## Golgi resident protein GCP60 (Acbd3), Mus musculus (entries 1 to 175 of 351)

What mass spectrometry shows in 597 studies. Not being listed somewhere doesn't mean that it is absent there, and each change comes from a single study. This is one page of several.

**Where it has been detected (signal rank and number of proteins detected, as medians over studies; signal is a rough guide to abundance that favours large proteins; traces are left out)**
* cortical astrocytes: #640 of 6500 (1 study)
* NSC-34 cells: #670 of 6300 (1 study)
* γδT17 cells: #660 of 6100 (1 study)
* N9 microglia: #820 of 6300 (1 study)
* proximal colon: #810 of 5900 (1 study)
* mammary xenograft tumor (Homo sapiens with Mus musculus): #1000 of 8100 (1 study)
* sublingual gland: #700 of 3900 (1 study)
* distal colon: #870 of 6000 (1 study)
* Paneth cells (Mus musculus with Salmonella enterica): #780 of 4600 (1 study)
* mini-oocytes: #900 of 6000 (1 study)
* KP-1 cells: #700 of 3600 (1 study)
* oocytes and preimplantation embryos: #600 of 2600 (1 study)
* large intestine: #1000 of 7300 (1 study)
* lung fibroblasts: #990 of 7100 (1 study)
* colon epithelium (Mus musculus with Citrobacter rodentium): #950 of 6300 (1 study)
* Paneth cells: #820 of 4600 (1 study)
* germinal vesicle oocytes: #780 of 3800 (2 studies)
* forebrain: #1100 of 7600 (1 study)
* lung adenocarcinoma cells: #980 of 5500 (1 study)
* cardiac outflow tract: #1100 of 6200 (1 study)
* full-grown oocytes: #760 of 3200 (2 studies, 570 to 950)
* colon epithelial cells: #930 of 4700 (5 studies, 730 to 1600)
* bone marrow inflammatory monocytes: #1100 of 6700 (1 study)
* MII oocytes: #1000 of 5200 (3 studies, 560 to 1100)
* oocytes: #740 of 2800 (6 studies, 170 to 2300)
* calvarial osteoblasts: #980 of 4800 (1 study)
* cultured microglia: #1200 of 7000 (1 study)
* NCU10K cells: #860 of 3600 (1 study)
* pancreatic islets: #1100 of 5500 (7 studies, 210 to 1400)
* submandibular gland: #890 of 3900 (1 study)
* ileum: #1100 of 6100 (1 study)
* 2-cell embryo: #630 of 1800 (2 studies, 550 to 700)
* late 1-cell embryo: #1100 of 5200 (2 studies, 1000 to 1100)
* 1-cell embryo: #670 of 2000 (2 studies, 570 to 760)
* glomeruli: #1500 of 9700 (1 study)
* KPK cells: #920 of 3700 (1 study)
* pericytes: #1100 of 5000 (1 study)
* MutuDC cells: #1200 of 6400 (1 study)
* late 2-cell embryo: #1100 of 5200 (2 studies, 1100 to 1200)
* podocytes: #1200 of 5500 (2 studies, 1100 to 1200)
* lymph node fibroblastic reticular cells: #820 of 2800 (1 study)
* Hoxb8-derived macrophages: #1000 of 4300 (1 study)
* pancreas: #1100 of 4800 (4 studies, 380 to 1300)
* CGR8 cells: #1300 of 6000 (1 study)
* 4-cell embryo: #680 of 1700 (4 studies, 560 to 1100)
* nucleus pulposus: #1100 of 4300 (1 study)
* diaphragm: #1300 of 6100 (1 study)
* fibroblasts: #1400 of 6400 (2 studies, 920 to 1800)
* spinal cord macrophages: #1600 of 8400 (1 study)
* tenocytes: #1400 of 6200 (1 study)
* spermatocytes: #1500 of 7000 (1 study)
* thoracic aorta: #1600 of 7900 (1 study)
* trachea: #650 of 1300 (1 study)
* TtT/GF cells: #810 of 2000 (1 study)
* astrocytes: #1500 of 6800 (2 studies, 1500 to 1600)
* Neuro-2a cells: #1500 of 6900 (3 studies, 1200 to 1700)
* lacrimal gland: #710 of 1500 (1 study)
* C2C12 cells: #1400 of 6100 (2 studies, 1200 to 1700)
* BV-2 cells: #1600 of 7100 (2 studies, 1400 to 1700)
* gonadal white adipocytes: #1600 of 7600 (1 study)
* B16-F10 cells: #1600 of 7400 (1 study)
* hepatoma cells: #1800 of 8600 (1 study)
* muscle stem cells: #1500 of 5900 (2 studies, 1200 to 1700)
* preosteoclasts: #1400 of 5600 (1 study)
* kidney medullary cells: #1200 of 4200 (1 study)
* macrophages: #1400 of 5500 (2 studies)
* cortical neurons (Mus musculus with West Nile virus): #1300 of 4800 (1 study)
* cultured hippocampal neurons: #1300 of 4400 (1 study)
* iKras PDAC cells: #1400 of 5100 (1 study)
* glomerular endothelial cells: #1200 of 4000 (1 study)
* metaphase II oocytes: #800 of 1600 (1 study)
* dorsal root ganglion: #1800 of 7900 (3 studies, 990 to 1900)
* microglia: #1500 of 5600 (10 studies, middle half 1100 to 1700)
* round spermatids: #1600 of 6100 (2 studies, 1500 to 1700)
* liver-recruited macrophages: #1400 of 4600 (1 study)
* natural killer cells: #1400 of 4600 (1 study)
* alveolar macrophages: #1300 of 4000 (1 study)
* intestinal epithelial cells: #1700 of 7300 (1 study)
* gastric epithelial cells: #1400 of 4400 (1 study)
* embryo head: #1800 of 7400 (1 study)
* morula: #1400 of 4300 (2 studies, 730 to 2000)
* 8-cell embryo: #910 of 1900 (4 studies, 720 to 1500)
* bone marrow-derived macrophages: #1500 of 5100 (11 studies, middle half 1300 to 1800)
* forebrain excitatory neurons: #1400 of 4700 (1 study)
* osteoclasts: #1200 of 3400 (1 study)
* embryonic fibroblasts: #1500 of 5300 (24 studies, middle half 1300 to 1900)
* small intestine epithelium: #1400 of 4200 (2 studies)
* peritoneal mast cells: #1500 of 4700 (1 study)
* aortic arch: #890 of 1700 (1 study)
* prostate: #1200 of 3100 (2 studies, 1100 to 1300)
* ML-1 cells: #1800 of 7000 (1 study)
* MH22a cells: #1800 of 6300 (1 study)
* kidney tubules: #1700 of 6100 (2 studies, 1500 to 1900)
* colon: #1400 of 3700 (10 studies, middle half 1300 to 1900)
* cortical neurons: #1700 of 5500 (7 studies, 940 to 2200)
* posterior presomitic mesoderm: #1900 of 7400 (1 study)
* neural stem cells: #1800 of 6500 (2 studies, 1600 to 2100)
* liver sinusoidal endothelial cells: #1800 of 6500 (1 study)
* hepatocytes: #1900 of 7100 (2 studies, 1700 to 2100)
* cancer-associated fibroblasts: #1700 of 5500 (1 study)
* glomerulus: #1600 of 5100 (4 studies, 1400 to 4300)
* cecum: #1500 of 4200 (1 study)
* cecal submucosal edema: #1100 of 2100 (1 study)
* thymus: #2100 of 7800 (3 studies, 1500 to 2500)
* thalamus: #2200 of 8800 (1 study)
* Hoxb8-derived neutrophils: #1500 of 3900 (1 study)
* peritoneal macrophages: #1900 of 6800 (1 study)
* NIH-3T3 cells: #1700 of 5300 (6 studies, 1000 to 2000)
* small intestine: #1800 of 6000 (2 studies, 1300 to 2400)
* IMG microglial cells: #2100 of 7700 (2 studies, 1800 to 2400)
* bEnd.3 cells: #1700 of 5300 (2 studies, 1500 to 2000)
* CD4+ T cells: #2000 of 7100 (7 studies, 1700 to 2700)
* spinal cord neural stem cells: #1800 of 5400 (1 study)
* bone marrow-derived macrophages (Mus musculus with Mycobacterium avium): #1100 of 2100 (1 study)
* small cell lung cancer cells: #1900 of 5700 (1 study)
* pancreatic cancer organoids: #1800 of 5100 (1 study)
* anterior presomitic mesoderm: #2100 of 7500 (1 study)
* gonadal adipose tissue: #2000 of 6400 (1 study)
* MIN6 cells: #1900 of 5600 (2 studies, 1300 to 2400)
* neuroblastoma tumor: #2300 of 8200 (2 studies, 1900 to 2600)
* left atrium: #1800 of 5500 (1 study)
* liver endothelial cells: #1600 of 4100 (1 study)
* cortico-hippocampal neurons: #1500 of 3800 (1 study)
* lung: #1900 of 6000 (16 studies, middle half 1300 to 2600)
* MEF cells: #1800 of 5100 (1 study)
* cytotoxic T cells: #2000 of 6600 (5 studies, 1900 to 2700)
* right atrium: #1900 of 5500 (1 study)
* cortical projection neurons: #950 of 1400 (1 study)
* Hoxb8 progenitor cells: #1700 of 4800 (1 study)
* kidney glomerulus: #2400 of 8800 (1 study)
* bone marrow neutrophils: #1600 of 4000 (3 studies, 1600 to 1700)
* J774A.1 cells: #2000 of 5900 (1 study)
* GT1-7 cells: #1600 of 3700 (1 study)
* testis: #1800 of 5200 (9 studies, middle half 1800 to 2200)
* activated B cells: #2300 of 7800 (2 studies, 2200 to 2300)
* neural retina: #2000 of 6200 (2 studies, 2000 to 2100)
* ovary: #2100 of 6900 (2 studies, 2000 to 2300)
* intestinal organoids: #1700 of 4600 (3 studies, 1700 to 3300)
* kidney abscess (Mus musculus with Staphylococcus aureus): #1200 of 2100 (1 study)
* Y1 cells: #1500 of 3400 (1 study)
* activated CD4+ T cells: #1800 of 4600 (2 studies)
* C2C12 myotubes: #1600 of 3700 (4 studies, 1300 to 2000)
* mammary tumor cells: #1400 of 2800 (2 studies, 870 to 1900)
* CT26 cells: #1200 of 2100 (1 study)
* peritoneal exudate cells: #1800 of 4700 (1 study)
* Th2 cells: #2200 of 7200 (2 studies, 1500 to 2900)
* pulmonary artery smooth muscle cells: #1200 of 2200 (1 study)
* hematopoietic progenitor cells: #2200 of 6600 (1 study)
* paw skin: #2200 of 6900 (2 studies, 2100 to 2400)
* visceral adipose tissue: #2100 of 6300 (2 studies, 1900 to 2400)
* epididymal white adipose tissue: #2000 of 5500 (4 studies, 1100 to 2800)
* heart left ventricle: #1800 of 4200 (3 studies, 1100 to 2400)
* cardiac endothelial cells: #1300 of 2100 (1 study)
* lymph node T cells: #2300 of 7000 (1 study)
* mesangial cells: #1600 of 3500 (1 study)
* somites: #2400 of 7500 (1 study)
* pancreatic epithelial cells: #2000 of 5400 (1 study)
* mIMCD-3 cells: #2000 of 5100 (2 studies, 1800 to 2200)
* embryonic cerebral cortex: #2200 of 6200 (2 studies, 1200 to 3200)
* retina: #1900 of 4500 (10 studies, middle half 1300 to 2500)
* Hepa 1-6 cells: #2200 of 6100 (2 studies, 2000 to 2300)
* T cells: #2300 of 6800 (2 studies, 2000 to 2600)
* embryo: #2100 of 5400 (2 studies, 1300 to 2800)
* primary myoblasts: #2000 of 5000 (2 studies, 1300 to 2700)
* C2C12 myoblasts: #1200 of 1700 (1 study)
* abscess interface (Mus musculus with Staphylococcus aureus): #1300 of 2200 (1 study)
* cortical GFP-negative cells: #1800 of 3900 (2 studies, 1600 to 1900)
* spermatogonia: #2200 of 5900 (2 studies, 2000 to 2400)
* spleen T cells: #1600 of 3300 (1 study)
* blastocyst: #1900 of 4400 (3 studies, 1700 to 3200)
* mast cells: #2300 of 6600 (1 study)
* LM3 cells: #2200 of 5800 (1 study)
* kidney: #2200 of 5700 (19 studies, middle half 1700 to 2400)
* bone marrow-derived dendritic cells: #1500 of 2900 (2 studies, 1500 to 1600)
* lung tumor: #2000 of 5000 (2 studies, 1300 to 2800)